== Sus scrofa PHAX, Phosphorylated adapter RNA export protein ==

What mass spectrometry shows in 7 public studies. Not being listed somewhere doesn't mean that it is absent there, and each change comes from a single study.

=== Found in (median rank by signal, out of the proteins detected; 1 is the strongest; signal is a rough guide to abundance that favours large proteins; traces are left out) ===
- lung lower lobe; rank 2000 of 3200 (1 study)
- pancreas; rank 3100 of 6500 (2 studies, 2300 to 3800)
- endometrium; rank 2800 of 5100 (1 study)
- pancreatic ductal organoids; rank 3600 of 8300 (1 study)
- lung; rank 3300 of 6100 (1 study)
- anterior pituitary cells; rank 3900 of 6400 (1 study)